Mus musculus Spliceosome-associated protein CWC15 homolog (Cwc15)

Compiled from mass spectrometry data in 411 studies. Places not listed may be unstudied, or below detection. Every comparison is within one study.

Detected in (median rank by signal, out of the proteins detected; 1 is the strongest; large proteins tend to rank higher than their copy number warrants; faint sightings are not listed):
RAW264.7 cells (Mus musculus with Streptococcus suis) | no. 400 of 2800 (1 study)
BMA3.1A7 cells | no. 730 of 5500 (1 study)
J774A.1 cells | no. 760 of 5900 (1 study)
CGR8 cells | no. 1100 of 6000 (1 study)
immortalized bone marrow-derived macrophages | no. 920 of 4300 (4 studies, 880 to 2200)
cancer-associated fibroblasts | no. 1100 of 5500 (1 study)
mast cells | no. 1200 of 6600 (1 study)
induced regulatory T cells | no. 930 of 3800 (1 study)
cortical cultures | no. 510 of 1100 (1 study)
CD4+ T cells | no. 1300 of 6600 (8 studies, middle half 1200 to 1500)
pancreatic cancer cells | no. 1400 of 7100 (1 study)
small cell lung cancer cells | no. 1300 of 5700 (1 study)
MEF cells | no. 1200 of 5100 (1 study)
visceral adipose tissue | no. 1400 of 6300 (2 studies, 1300 to 1500)
intestine | no. 1600 of 7600 (3 studies, 770 to 2000)
CD8+ T cells | no. 1500 of 6500 (14 studies, middle half 1200 to 1600)
colon epithelium (Mus musculus with Citrobacter rodentium) | no. 1400 of 6300 (1 study)
pancreatic epithelial cells | no. 1400 of 5400 (1 study)
femur | no. 1500 of 6200 (1 study)
RIL-175 cells | no. 820 of 1900 (1 study)
naive CD8+ T cells | no. 1300 of 4700 (2 studies, 780 to 1800)
T cells | no. 1400 of 5100 (4 studies, 950 to 1800)
blood progenitor cells | no. 1700 of 8300 (1 study)
Renca cells | no. 580 of 920 (1 study)
mIMCD-3 cells | no. 1400 of 5100 (2 studies, 1200 to 1500)
somites | no. 1700 of 7500 (1 study)
posterior presomitic mesoderm | no. 1700 of 7400 (1 study)
Hoxb8-FL cells | no. 1000 of 2600 (1 study)
neocortex | no. 1400 of 5100 (1 study)
B cells | no. 1600 of 6000 (3 studies, 1200 to 4100)
kidney medullary cells | no. 1300 of 4200 (1 study)
Ba/F3 cells | no. 1600 of 5700 (1 study)
microglia | no. 1600 of 6300 (7 studies, 610 to 3900)
renal proximal tubule cells | no. 940 of 2000 (1 study)
hematopoietic progenitor cells | no. 1700 of 6600 (1 study)
inhibitory forebrain neurons | no. 1300 of 3800 (1 study)
Neuro-2a cells | no. 1800 of 6900 (3 studies, 1200 to 3000)
anterior presomitic mesoderm | no. 1800 of 7500 (1 study)
spleen T cells | no. 1200 of 3300 (1 study)
subcutaneous adipose tissue | no. 1700 of 6200 (2 studies, 1600 to 1800)
Th17 cells | no. 1500 of 4600 (2 studies, 1400 to 1500)
peritoneal exudate cells | no. 1500 of 4700 (1 study)
lineage-negative bone marrow cells | no. 1400 of 4000 (1 study)
pre-B cells | no. 1200 of 3000 (2 studies, 370 to 2000)
embryo | no. 1600 of 5700 (1 study)
mammary xenograft tumor (Homo sapiens with Mus musculus) | no. 2000 of 8100 (1 study)
RAW264.7 cells | no. 1600 of 5300 (3 studies, 960 to 1800)
neuroblastoma tumor | no. 2000 of 8200 (2 studies, 1900 to 2100)
NIH-3T3 cells | no. 1500 of 4900 (7 studies, 1100 to 2500)
tenocytes | no. 1700 of 6200 (1 study)
pelvis | no. 1700 of 6100 (1 study)
cortical projection neurons | no. 860 of 1400 (1 study)
forearm bone | no. 1800 of 6400 (1 study)
bone marrow monocytes | no. 1500 of 4100 (1 study)
hepatoma cells | no. 2100 of 8600 (1 study)
neural stem cells | no. 1500 of 4000 (3 studies, 1200 to 1700)
spinal cord neural stem cells | no. 1700 of 5400 (1 study)
retina | no. 1600 of 4500 (9 studies, middle half 1100 to 2000)
bone marrow inflammatory monocytes | no. 1900 of 6700 (1 study)
leukemia stem cells | no. 1900 of 6100 (2 studies, 1400 to 2300)
Pfa1 cells | no. 1500 of 4100 (1 study)
spermatogonia | no. 1900 of 5900 (2 studies, 1300 to 2500)
diaphragm | no. 1900 of 6100 (1 study)
blood basophils | no. 1500 of 3700 (1 study)
cultured microglia | no. 2100 of 7000 (1 study)
head | no. 1900 of 5800 (1 study)
activated T cells | no. 1200 of 2300 (1 study)
marginal zone B cells | no. 1800 of 4900 (1 study)
splenic marginal zone B cells | no. 1800 of 4900 (1 study)
natural killer cells | no. 1700 of 4600 (2 studies, 1600 to 1900)
astrocytes | no. 2000 of 6200 (1 study)
MutuDC cells | no. 2100 of 6400 (1 study)
CLU177 cells | no. 1700 of 4100 (1 study)
spleen B cells | no. 2000 of 5900 (2 studies, 1500 to 2500)
embryonic stem cells | no. 1900 of 5200 (21 studies, middle half 1300 to 2300)
IMG microglial cells | no. 2300 of 7700 (2 studies, 2100 to 2500)
spermatocytes | no. 2200 of 7000 (1 study)
Pfa1 embryonic fibroblasts | no. 1100 of 1900 (1 study)
bone marrow pro/pre-B cells | no. 1700 of 4200 (1 study)
B16-F10 cells | no. 2300 of 7400 (1 study)
thymus | no. 2400 of 7800 (3 studies, 1600 to 2400)
spleen | no. 2400 of 7500 (9 studies, middle half 2200 to 2800)
skin | no. 2000 of 5500 (2 studies, 1100 to 3000)
intestinal epithelial cells | no. 2400 of 7300 (1 study)
splenic CD4+ T cells | no. 1200 of 1700 (1 study)
cardiac outflow tract | no. 2200 of 6200 (1 study)
Paneth cells (Mus musculus with Salmonella enterica) | no. 1900 of 4600 (1 study)
osteoclasts | no. 1700 of 3400 (1 study)
dentate gyrus granule cell layer | no. 1800 of 3700 (1 study)
fibroblasts | no. 2300 of 6400 (2 studies, 1400 to 3300)
cortical neurons (Mus musculus with West Nile virus) | no. 2000 of 4800 (1 study)
glomeruli | no. 2900 of 9700 (1 study)
preCFU-E bone marrow progenitors | no. 1900 of 4400 (1 study)
lung adenocarcinoma cells | no. 2200 of 5500 (1 study)
embryonic fibroblasts | no. 2300 of 6400 (21 studies, middle half 1500 to 2900)
olfactory bulb | no. 2100 of 5200 (2 studies, 1300 to 3000)
gastruloids | no. 2100 of 5000 (1 study)
Paneth cells | no. 2000 of 4600 (1 study)
GT1-7 cells | no. 1800 of 3700 (1 study)
glomerulus | no. 2400 of 6300 (3 studies, 1500 to 2700)
BV-2 cells | no. 2400 of 6200 (3 studies, 1900 to 3500)
blastocyst | no. 2000 of 4400 (3 studies, 990 to 3500)
testis | no. 2500 of 6600 (6 studies, 1600 to 2800)
lymph node T cells | no. 2600 of 7000 (1 study)
muscle stem cells | no. 2400 of 5900 (2 studies, 2000 to 2700)
skeletal muscle | no. 2500 of 6500 (3 studies, 1700 to 2600)
intestinal crypts | no. 2000 of 4100 (1 study)
cortical neurons | no. 2400 of 6000 (5 studies, 1600 to 2900)
paw skin | no. 2600 of 6900 (2 studies, 1600 to 3600)
hepatocytes | no. 2300 of 5300 (2 studies, 940 to 3600)
activated splenocytes | no. 2200 of 5000 (1 study)
activated CD4+ T cells | no. 2200 of 4800 (1 study)
forebrain excitatory neurons | no. 2200 of 4700 (1 study)
naive CD4+ T cells | no. 2000 of 3800 (3 studies, 1300 to 2800)
round spermatids | no. 2500 of 6100 (2 studies, 2400 to 2700)
spinal cord stem cell cultures | no. 2300 of 4900 (1 study)
Hoxb8 progenitor cells | no. 2200 of 4800 (1 study)
back skin | no. 2000 of 3600 (1 study)
colon epithelial cells | no. 2500 of 5800 (4 studies, 2000 to 4600)
forebrain | no. 2800 of 7600 (1 study)
liver sinusoidal endothelial cells | no. 2600 of 6500 (1 study)
mammary tumor cells | no. 1700 of 2700 (1 study)
ovary | no. 2700 of 6900 (2 studies, 1700 to 3800)
Hepa 1-6 cells | no. 2600 of 6100 (2 studies, 1400 to 3800)
blood myeloid cells | no. 2600 of 6000 (1 study)
tail tendon | no. 1600 of 2300 (1 study)
colon | no. 3000 of 8200 (4 studies, 2200 to 4300)
bone marrow neutrophils | no. 2100 of 3800 (2 studies, 1500 to 2700)
brown adipose tissue | no. 2700 of 6000 (3 studies, 930 to 3200)
calvaria | no. 2300 of 4600 (1 study)
embryonic cerebral cortex | no. 2800 of 6200 (2 studies, 2200 to 3300)
bEnd.3 cells | no. 2600 of 5600 (1 study)
cerebellum | no. 2900 of 6600 (5 studies, 2700 to 4100)
pancreatic cancer organoids | no. 2600 of 5100 (1 study)
bone marrow-derived macrophages | no. 2800 of 6200 (7 studies, 1400 to 4900)
podocytes | no. 3100 of 7400 (1 study)
cytotoxic T cells | no. 2900 of 6600 (5 studies, 2500 to 3000)
activated B cells | no. 3200 of 7800 (2 studies, 1700 to 4700)
neural retina | no. 2900 of 6200 (2 studies, 1800 to 3900)
lung tumor | no. 2600 of 5000 (2 studies, 2100 to 3000)
AML cells | no. 2700 of 5600 (1 study)
immortalized macrophages | no. 2100 of 3400 (2 studies, 1300 to 3000)
primary myoblasts | no. 2600 of 5000 (2 studies, 2100 to 3100)
alveolar type 2 cells | no. 2300 of 3700 (1 study)
C2C12 myotubes | no. 2700 of 5300 (2 studies, 1700 to 3700)
morula | no. 2400 of 4300 (2 studies, 1200 to 3600)
lung neutrophils | no. 2300 of 4000 (2 studies, 1800 to 2900)
muscle | no. 2200 of 3500 (1 study)
embryo head | no. 3200 of 7400 (1 study)
dorsal root ganglion | no. 3500 of 8800 (2 studies, 3000 to 4000)
cortical GFP-negative cells | no. 2600 of 4700 (1 study)
bone marrow | no. 3300 of 7600 (2 studies, 2400 to 4100)
C2C12 cells | no. 2900 of 6100 (2 studies, 2200 to 3700)
intestinal organoids | no. 2800 of 5300 (2 studies, 2200 to 3300)
hippocampal CA pyramidal cell layer | no. 2300 of 3800 (1 study)
Y1 cells | no. 2200 of 3400 (1 study)
KPK cells | no. 2300 of 3700 (1 study)
lens | no. 2100 of 3200 (1 study)
pancreatic islets | no. 3500 of 8400 (3 studies, 2600 to 3700)
KP-1 cells | no. 2300 of 3600 (1 study)
preMegE bone marrow progenitors | no. 2500 of 4200 (1 study)
Th2 cells | no. 3300 of 7200 (2 studies, 1600 to 5000)
glomerular endothelial cells | no. 2500 of 4000 (1 study)
lung | no. 3100 of 6500 (10 studies, middle half 2300 to 3600)
small intestine | no. 2800 of 5200 (1 study)
brain endothelial cells | no. 2400 of 3700 (2 studies, 1900 to 2900)
sublingual gland | no. 2400 of 3900 (1 study)
lung fibroblasts | no. 3300 of 7100 (1 study)
peritoneal macrophages | no. 3300 of 6800 (1 study)
ileum | no. 3100 of 6100 (1 study)
NCU10K cells | no. 2400 of 3600 (1 study)
submandibular gland | no. 2400 of 3600 (1 study)
distal colon | no. 3100 of 6000 (1 study)
heart | no. 2800 of 4600 (8 studies, middle half 2300 to 2900)
colon (Mus musculus with Citrobacter rodentium) | no. 2800 of 4700 (1 study)
peritoneal mast cells | no. 2800 of 4700 (1 study)
pancreas | no. 3600 of 7400 (2 studies, 2700 to 4500)
liver | no. 3200 of 6000 (33 studies, middle half 2900 to 3900)
prefrontal cortex | no. 3400 of 6400 (1 study)
retinal progenitor cells | no. 2900 of 4700 (1 study)
skin fibroblasts | no. 3100 of 5400 (1 study)
spinal cord macrophages | no. 3900 of 8400 (1 study)
MIN6 cells | no. 3900 of 8300 (1 study)
proximal colon | no. 3300 of 5900 (1 study)
kidney glomerulus | no. 4000 of 8800 (1 study)
LM3 cells | no. 3300 of 5800 (1 study)
kidney | no. 3300 of 6000 (7 studies, 1900 to 3900)
brain | no. 3700 of 7400 (9 studies, middle half 3000 to 4100)
splenic red pulp macrophages | no. 3500 of 6400 (1 study)
stomach | no. 3900 of 8000 (2 studies, 3000 to 4900)
cecum | no. 2900 of 4200 (1 study)
sciatic nerve | no. 3800 of 7000 (3 studies, 2900 to 4400)
cardiomyocytes | no. 3400 of 5800 (2 studies, 3400 to 3500)
left atrium | no. 3300 of 5300 (2 studies, 3200 to 3500)
ML-1 cells | no. 3900 of 7000 (1 study)
hippocampus | no. 3300 of 4900 (7 studies, 2200 to 5200)
epididymal white adipose tissue | no. 3600 of 6100 (2 studies, 2900 to 4400)
cerebral cortex | no. 3900 of 6700 (6 studies, 430 to 5000)
E0771 cells | no. 3700 of 6000 (1 study)
large intestine | no. 4100 of 7300 (1 study)
LLC cells | no. 3600 of 5500 (1 study)
B16 cells | no. 3600 of 5600 (1 study)
kidney tubules | no. 3900 of 5600 (1 study)
primary neurons | no. 5000 of 9200 (1 study)
striatum | no. 5000 of 7800 (3 studies, 4200 to 5200)
pluripotent stem cells | no. 4800 of 7000 (1 study)
thalamus | no. 5400 of 8800 (1 study)
thoracic aorta | no. 5100 of 7900 (1 study)
hippocampal neurons | no. 5500 of 8000 (1 study)

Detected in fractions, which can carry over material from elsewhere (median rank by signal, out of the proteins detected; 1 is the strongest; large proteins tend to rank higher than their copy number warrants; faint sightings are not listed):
iKras PDAC cells, OOPS organic phase | no. 290 of 2600 (1 study)
embryonic stem cells, nucleus | no. 550 of 4900 (2 studies, 310 to 790)
embryonic stem cells, acid-extracted histones | no. 280 of 1200 (1 study)
liver, pericentric heterochromatin | no. 440 of 2100 (1 study)
brain, nucleus | no. 540 of 3100 (1 study)
dental epithelium, nucleus | no. 460 of 2000 (1 study)
pluripotent stem cells, chromatin | no. 800 of 5600 (1 study)
embryonic stem cells, chromatin | no. 630 of 3300 (6 studies, 270 to 1000)
pachytene/diplotene/diakinesis spermatocytes, chromatin | no. 500 of 2000 (1 study)
liver, nucleus | no. 610 of 2800 (1 study)
epiblast stem cells, chromatin | no. 750 of 4000 (1 study)
early differentiated embryonic stem cells, chromatin | no. 800 of 4200 (1 study)
forebrain excitatory neurons, nucleus | no. 620 of 2100 (1 study)
stem cells, chromatin | no. 880 of 4300 (1 study)
embryonic stem cells, nuclear extract | no. 830 of 3800 (1 study)
brain, pericentric heterochromatin | no. 730 of 2800 (1 study)
C2C12 cells, nucleus | no. 1100 of 5800 (1 study)
mesothelial cells, membranes | no. 1500 of 6000 (1 study)
small intestinal epithelial cells, membranes | no. 1500 of 6400 (1 study)
bone marrow, cytoplasm | no. 1900 of 7300 (1 study)
bone marrow, membranes | no. 2200 of 8500 (1 study)

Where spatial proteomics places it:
nucleus, non-chromatin | E14TG2a cells

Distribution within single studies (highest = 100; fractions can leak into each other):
microglia 100, BV-2 cells 16, cultured microglia 14
paw skin 100, dorsal root ganglion 45, dorsal spinal cord 28, sciatic nerve 28
fractions of neural stem cells: nucleus 100, whole 59, cytosol 49
cerebellum 100, olfactory bulb 90, frontal cortex 73, hippocampus 53, down to striatum 42

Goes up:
blastocyst vs full-grown oocyte [blastocysts from C57BL/6J female x PWK/PhJ male mice, cultured in vitro from 8-cell embryos vs full-grown oocytes of C57BL/6J female mice]: quantified only in Blastocyst (n=2)
LPS (6 h) vs untreated, wild type [bone marrow-derived macrophages from mice]: quantified only in WT LPS 6h (n=3)
CRM12 C. rodentium-attached cells (6 dpi) vs uninfected [EpCAM+ colonic epithelial cells sorted from distal colon of C57BL/6 mice]: 1.3-fold (n=3)
Pam3CSK4 (100 ng/mL, 6 h) vs untreated [immortalized bone-marrow-derived macrophages from mice]: 3.9-fold (n=3)
transfected Kdo2-lipid A (1 ng/mL, 24 h) vs untreated [immortalized bone-marrow-derived macrophages from mice]: 4.3-fold (n=3)
Pam3CSK4 priming then transfected Kdo2-lipid A vs untreated [immortalized bone-marrow-derived macrophages from mice]: 4.4-fold (n=3)
Pam3CSK4 priming then transfected lipid IVa vs untreated [immortalized bone-marrow-derived macrophages from mice]: 4-fold (n=3)
LPS (6 h) vs untreated, in MARCKS knockout cells [immortalized mouse macrophages with CRISPR MARCKS knockout]: 2.1-fold (n=3)
LPS (24 h) vs untreated, in MARCKS knockout cells [immortalized mouse macrophages with CRISPR MARCKS knockout]: 2.1-fold (n=3)
wild-type Citrobacter rodentium infection vs uninfected [intestinal epithelial cells isolated from the colon of mice]: 1.6-fold (n=2)
anti-IL-17RA antibody vs vehicle gel, both with imiquimod [back skin of adult mice]: 1.5-fold (n=6)

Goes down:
TLR9 ligand added vs none, in wild-type B cells stimulated with anti-IgM and anti-CD40 [splenic CD23+ B cells from mice, purified and stimulated in vitro]: 1.4-fold (n=4)
leukemia with heterozygous mutant IL7R vs control pro/pre-B cells [sorted CD45-intermediate B220-intermediate IgM-negative pro- and pre-B cell precursors from bone marrow of mice]: 1.6-fold (n=3)
DSS colitis day 80 vs healthy [decellularized extracellular matrix of colon from mice]: 2.3-fold (n=5)
NMDA-induced chemical LTD vs untreated [primary cortical neurons cultured from E16.5 C57BL/6 mouse embryos]: 1.6-fold (n=4)
day 4 neutrophils vs day 0 progenitors, control cells [neutrophils differentiated from mouse Hoxb8 cells for 4 days vs mouse Hoxb8 cell-derived progenitors, before differentiation]: 2.5-fold (n=3)
differentiated enterocyte-like state (Wnt inhibition with IWP-2) vs crypt-like state (Wnt stimulation with CHIR99021) [mini-gut organoids grown from mouse Lgr5+ intestinal stem cells in Matrigel]: 1.5-fold (n=3)
differentiated (Wnt inhibition, IWP-2) vs crypt-like (Wnt stimulation, CHIR99021) [mini-gut organoids grown in Matrigel from mouse Lgr5+ intestinal stem cells]: 1.5-fold (n=3)
4 weeks vs 1 week of age [kidney of C57BL/6J mice]: 2.1-fold (n=10)
ethanol vs untreated, in Bbs4 knockout cells [mouse kidney medullary (KM) cells]: 2-fold (n=3)
postnatal day 1 vs embryonic day 15.5, wild type [whole lenses of postnatal day 1 C57BL/6J mice vs whole lenses of embryonic day 15.5 C57BL/6J mice]: 1.5-fold (n=3)
old (24 months) vs young (3 months) [whole lung of C57BL/6 mice]: quantified only in young (n=4)
postnatal day 5 vs day 2 [oocytes isolated from mouse ovaries]: 2-fold (n=6)
postnatal day 10 vs day 5 [oocytes isolated from mouse ovaries]: 1.5-fold (n=6)
beta-cell Vps41 knockout vs floxed control [pancreatic islets of female mice]: 1.9-fold (n=3)
24 h 2D culture of primary hepatocytes vs whole liver [primary hepatocytes isolated from liver of adult male C57BL/6NTac mice and 2D-cultured vs liver of adult male C57BL/6NTac mice]: 3.3-fold (n=8)
human aromatase overexpression (AROM+) vs wild type [testis of 11-month-old male mice]: 1.7-fold (n=3)
Mov10l1 conditional knockout vs littermate control [testes of adult mice]: 1.8-fold (n=5)

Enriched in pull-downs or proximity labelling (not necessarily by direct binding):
Morc3-3xFLAG pull-down vs untagged control pull-down [anti-FLAG pull-downs from crosslinked chromatin of mouse embryonic stem cells]: quantified only in Morc3-FLAG (n=3)
EU-labelled vs no-EU control, 6 h of NANOG degradation [EU-RNA click-chemistry pull-downs from mouse embryonic stem cells]: quantified only in EU 6 h (n=3)
wild-type SFPQ pull-down vs empty vector [co-immunoprecipitations from mouse N2A cells expressing HA-tagged human SFPQ variants or empty vector]: 2.5-fold (n=4)

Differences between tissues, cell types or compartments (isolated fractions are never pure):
dentate gyrus granule cells vs CA pyramidal cells [Mus musculus]: 1.8-fold higher (n=2)
dorsal spinal cord vs dorsal root ganglia [Mus musculus]: 1.6-fold lower (n=6)
nuclear extract vs cytosolic fraction [fractions of E14 mouse embryonic stem cells]: 3.4-fold higher (n=2)
Lgr5-high cells vs Lgr5-low cells [Mus musculus]: 1.7-fold higher (n=12)
lung vs liver, ZT7 [Mus musculus nuclear extract]: 2.7-fold lower (n=3)
nucleus vs whole cell input [mouse neural stem cells]: 1.7-fold higher (n=4)
nucleus vs cytosol [mouse neural stem cells]: 2-fold higher (n=4)
podocytes vs endothelial cells [Mus musculus]: quantified only in endothelial (n=5)
outer nuclear layer vs photoreceptor segments, in control mice [Mus musculus]: 6.4-fold higher (n=6)

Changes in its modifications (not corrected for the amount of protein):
S24 and/or S27 and/or Y30 phosphorylation (Q9JHS9): 72 h of epiblast-like cell induction vs untreated [mouse embryonic stem cells (E14TG2a) differentiated towards epiblast-like cells]: 3.4-fold lower (n=4)
T110 and/or S121 phosphorylation (Q9JHS9): P301S (PS19) tauopathy model vs wild type [brain (anterior left hemisphere) of mice]: 1.5-fold lower (n=4)